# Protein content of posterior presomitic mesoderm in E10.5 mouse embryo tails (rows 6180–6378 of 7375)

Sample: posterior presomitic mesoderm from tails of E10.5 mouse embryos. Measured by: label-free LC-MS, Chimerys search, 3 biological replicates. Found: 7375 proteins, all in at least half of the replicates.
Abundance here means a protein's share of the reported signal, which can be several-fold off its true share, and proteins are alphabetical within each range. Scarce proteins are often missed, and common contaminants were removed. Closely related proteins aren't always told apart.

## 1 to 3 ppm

| Gene | Protein name |
| --- | --- |
| Abhd14a | Protein ABHD14A |
| Abhd14b | Protein ABHD14B |
| Adam9 | Disintegrin and metalloproteinase domain-containing protein 9 |
| Aen | Apoptosis-enhancing nuclease |
| Aff4 | AF4/FMR2 family member 4 |
| Ap4s1 | AP-4 complex subunit sigma-1 |
| Arl5a | ADP-ribosylation factor-like protein 5A |
| Asxl3 | Putative Polycomb group protein ASXL3 |
| B3gat3 | Galactosylgalactosylxylosylprotein 3-beta-glucuronosyltransferase 3 |
| B9d1 | B9 domain-containing protein 1 |
| Bcl2l11 | Bcl-2-like protein 11 |
| Bin2 | Bridging integrator 2 |
| Bin3 | Putative uncharacterized protein |
| Birc2 | Baculoviral IAP repeat-containing protein 2 |
| Brip1os | 4632419I22Rik protein |
| Brwd3 | Bromodomain and WD repeat-containing protein 3 |
| Cacna2d1 | Voltage-dependent calcium channel subunit alpha-2/delta-1 |
| Camk2d | Calcium/calmodulin-dependent protein kinase type II subunit delta |
| Camk4 | Calcium/calmodulin-dependent protein kinase type IV |
| Cdk10 | Cyclin-dependent kinase 10 |
| Cdt1 | DNA replication factor Cdt1 |
| Cenatac | Centrosomal AT-AC splicing factor |
| Chfr | E3 ubiquitin-protein ligase CHFR |
| Chsy1 | Chondroitin sulfate synthase 1 |
| Cisd3 | Cisd3 protein |
| Cldnd1 | Claudin domain-containing protein 1 |
| Coa5 | Cytochrome c oxidase assembly factor 5 |
| Col1a2 | Putative uncharacterized protein |
| Col5a1 | Collagen, type V, alpha 1 |
| Crppa | D-ribitol-5-phosphate cytidylyltransferase |
| Ctbs | Di-N-acetylchitobiase |
| Ctdsp1 | CTD (Carboxy-terminal domain, RNA polymerase II, polypeptide A) small phosphatase 1 |
| Cuedc1 | CUE domain containing 1 |
| Cyld | Ubiquitin carboxyl-terminal hydrolase CYLD |
| Dnajb2 | DnaJ homolog subfamily B member 2 |
| Dok1 | Docking protein 1 |
| Dusp23 | Dual specificity protein phosphatase 23 |
| Efnb2 | Ephrin-B2 |
| Egfr | Epidermal growth factor receptor |
| Eif1b | Eukaryotic translation initiation factor 1b |
| Emc6 | ER membrane protein complex subunit 6 |
| Ercc5 | DNA repair protein-complementing XP-G cells homolog |
| Etnk1 | Putative uncharacterized protein |
| Exd2 | Putative uncharacterized protein |
| Exo1 | Exonuclease 1 |
| Fam120b | Constitutive coactivator of peroxisome proliferator-activated receptor gamma |
| Fam76a | Protein FAM76A |
| Farp2 | FERM, RhoGEF and pleckstrin domain-containing protein 2 |
| G6pc3 | Glucose-6-phosphatase 3 |
| Gdf11 | Growth/differentiation factor 11 |
| Gid4 | Glucose-induced degradation protein 4 homolog |
| Glt8d1 | Glycosyltransferase 8 domain-containing protein 1 |
| Gm2a | GM2 ganglioside activator protein |
| Gnb4 | Guanine nucleotide-binding protein subunit beta-4 |
| Gpr107 | Expressed sequence AI790205 |
| Gtf2h4 | General transcription factor IIH subunit 4 |
| H2-K1 | H-2 class I histocompatibility antigen, K-B alpha chain |
| Hdac8 | Histone deacetylase 8 |
| Hykk | Hydroxylysine kinase |
| Icam2 | Intercellular adhesion molecule 2 |
| Icmt | Protein-S-isoprenylcysteine O-methyltransferase |
| Ifrd2 | Interferon-related developmental regulator 2 |
| Igh | Igh protein |
| il6st | Interleukin-6 signal transductor |
| Ireb2 | Iron-responsive element-binding protein 2 |
| Irx1 | Iroquois-class homeodomain protein IRX-1 |
| Kansl1 | KAT8 regulatory NSL complex subunit 1 |
| Kiaa1549 | UPF0606 protein KIAA1549 |
| Klf12 | Krueppel-like factor 12 |
| Klf13 | Putative uncharacterized protein |
| Klhdc3 | Kelch domain containing 3, isoform CRA_a |
| Klhl26 | Kelch-like protein 26 |
| Lamb3 | Laminin subunit beta-3 |
| Lbh | Protein LBH |
| Ldlrap1 | Low density lipoprotein receptor adapter protein 1 |
| Lin9 | Protein lin-9 homolog |
| Lpar2 | Lysophosphatidic acid receptor 2 |
| Lrch4 | Leucine-rich repeat and calponin homology domain-containing protein 4 |
| Lrig1 | Leucine-rich repeats and immunoglobulin-like domains protein 1 |
| Lrrc8a | Volume-regulated anion channel subunit LRRC8A |
| Manea | Glycoprotein endo-alpha-1,2-mannosidase |
| Mapk6 | Mitogen-activated protein kinase 6 |
| Mapk8ip3 | C-Jun-amino-terminal kinase-interacting protein 3 |
| Mcm8 | DNA helicase MCM8 |
| Med7 | Mediator of RNA polymerase II transcription subunit 7 |
| Meox1 | Homeobox protein MOX-1 |
| Mettl17 | Methyltransferase-like protein 17, mitochondrial |
| Mettl5 | rRNA N(6)-adenosine-methyltransferase METTL5 |
| Mgst3 | Glutathione S-transferase 3, mitochondrial |
| Micu1 | Calcium uptake protein 1, mitochondrial |
| Micu2 | Calcium uptake protein 2, mitochondrial |
| Mid1 | E3 ubiquitin-protein ligase Midline-1 |
| Mier2 | Mesoderm induction early response protein 2 |
| Mrps18c | Small ribosomal subunit protein bS18m |
| Mtg1 | Mitochondrial ribosome-associated GTPase 1 |
| Mutyh | Putative uncharacterized protein |
| Nbea | Neurobeachin |
| Nfkb2 | Putative uncharacterized protein |
| Ninl | Ninein-like protein |
| Nt5e | 5' nucleotidase, ecto |
| Ofd1 | Oral-facial-digital syndrome 1 gene homolog (Human) |
| Olfml3 | Olfactomedin-like protein 3 |
| Ormdl2 | ORM1-like protein 2 |
| Oxnad1 | Oxidoreductase NAD-binding domain-containing protein 1 |
| Pabir1 | P2R1A-PPP2R2A-interacting phosphatase regulator 1 |
| Pard3b | Partitioning defective 3 homolog B |
| Pax1 | Paired box protein Pax-1 |
| Pcgf5 | Polycomb group RING finger protein 5 |
| Pdgfrb | Platelet-derived growth factor receptor beta |
| Pdss2 | All trans-polyprenyl-diphosphate synthase PDSS2 |
| Pex1 | Peroxisomal ATPase PEX1 |
| Phlda3 | Pleckstrin homology-like domain family A member 3 |
| Phyh | Phytanoyl-CoA dioxygenase, peroxisomal |
| Pigu | Phosphatidylinositol glycan anchor biosynthesis class U protein |
| Pik3c2b | Phosphoinositide-3-kinase, class 2, beta polypeptide |
| Pitpnc1 | Cytoplasmic phosphatidylinositol transfer protein 1 |
| Plpp3 | Phospholipid phosphatase 3 |
| Pomp | Proteasome maturation protein |
| Prag1 | Inactive tyrosine-protein kinase PRAG1 |
| Prickle1 | Prickle-like protein 1 |
| Prnp | Major prion protein |
| Prr11 | Proline-rich protein 11 |
| Prr36 | Proline-rich 36 |
| Prune2 | Protein prune homolog 2 |
| Pwwp2a | PWWP domain-containing protein 2A |
| Q9D9H8 | Mitochondrial protein C2orf69 homolog |
| Rab11fip3 | Rab11 family-interacting protein 3 |
| Rapgef2 | Rap guanine nucleotide exchange factor 2 |
| Rasa2 | Putative uncharacterized protein |
| Rassf8 | Ras association domain-containing protein 8 |
| Rcbtb1 | RCC1 and BTB domain-containing protein 1 |
| Reep4 | Receptor expression-enhancing protein 4 |
| Renbp | N-acylglucosamine 2-epimerase |
| Rhbdd2 | Rhomboid domain-containing protein 2 |
| Rlim | E3 ubiquitin-protein ligase RLIM |
| Rmi2 | RecQ-mediated genome instability protein 2 |
| Rnase4 | Rnase4 protein |
| Rnaseh1 | Ribonuclease H1 |
| Rnd3 | Rho-related GTP-binding protein RhoE |
| Rnf168 | E3 ubiquitin-protein ligase RNF168 |
| Rnf169 | E3 ubiquitin-protein ligase RNF169 |
| Rnf185 | E3 ubiquitin-protein ligase RNF185 |
| Rpap2 | Putative RNA polymerase II subunit B1 CTD phosphatase Rpap2 |
| Rpp14 | Ribonuclease P protein subunit p14 |
| Rspo3 | R-spondin-3 |
| Sdc2 | Syndecan-2 |
| Sema5b | Semaphorin-5B |
| Serhl | Putative uncharacterized protein |
| Setx | Probable helicase senataxin |
| Sh3bp5l | SH3 domain-binding protein 5-like |
| Sh3gl2 | Endophilin-A1 |
| Sh3rf1 | E3 ubiquitin-protein ligase SH3RF1 |
| She | SH2 domain-containing adapter protein E |
| Sirt5 | NAD-dependent protein deacylase sirtuin-5, mitochondrial |
| Ska1 | SKA complex subunit 1 |
| Slc20a1 | Sodium-dependent phosphate transporter 1 |
| Slc25a37 | Mitoferrin-1 |
| Slc30a9 | Solute carrier family 30 (Zinc transporter), member 9 |
| Slc38a4 | Sodium-coupled neutral amino acid transporter 4 |
| Smim20 | Small integral membrane protein 20 |
| Snapc2 | snRNA-activating protein complex subunit 2 |
| Sowahc | Ankyrin repeat domain-containing protein SOWAHC |
| Spats2l | SPATS2-like protein |
| Spg7 | Mitochondrial inner membrane m-AAA protease component paraplegin |
| Sptbn4 | Spectrin beta chain |
| Stard3nl | MLN64 N-terminal domain homolog |
| Stard5 | StAR-related lipid transfer protein 5 |
| Stk11 | Serine/threonine-protein kinase STK11 |
| Tcea3 | Tissue-specific transcription factor S-II |
| Tgfbi | Transforming growth factor-beta-induced protein ig-h3 |
| Thap4 | Peroxynitrite isomerase THAP4 |
| Tle4 | Putative uncharacterized protein |
| Tmbim6 | Bax inhibitor 1 |
| Tmem131 | Transmembrane protein 131 |
| Tmem65 | Transmembrane protein 65 |
| Tor2a | Torsin-2A |
| Trabd | TraB domain-containing protein |
| Traip | E3 ubiquitin-protein ligase TRAIP |
| Trpc4ap | MFLJ00177 protein |
| Ttl | Tubulin--tyrosine ligase |
| Ttll4 | Tubulin monoglutamylase TTLL4 |
| Tysnd1 | Peroxisomal leader peptide-processing protease |
| U2af1l4 | Splicing factor U2AF 26 kDa subunit |
| Usp37 | Ubiquitin carboxyl-terminal hydrolase 37 |
| Vcpkmt | Protein N-lysine methyltransferase METTL21D |
| Vgll4 | Putative uncharacterized protein |
| Wdr24 | GATOR2 complex protein WDR24 |
| Yipf6 | Protein YIPF6 |
| Yju2b | Probable splicing factor YJU2B |
| Zbtb39 | Zinc finger and BTB domain containing 39 |
| Zbtb9 | Zinc finger and BTB domain-containing protein 9 |
| Zcchc4 | rRNA N(6)-adenosine-methyltransferase ZCCHC4 |
| Zdbf2 | DBF4-type zinc finger-containing protein 2 homolog |
| Zdhhc17 | Palmitoyltransferase ZDHHC17 |
| Zfp442 | Zinc finger protein 442 |
| Znf277 | Zinc finger protein 277 |
| Znf346 | Zinc finger protein 346 |
| Znf608 | Zinc finger protein 608 |
| Zzz3 | ZZ-type zinc finger-containing protein 3 |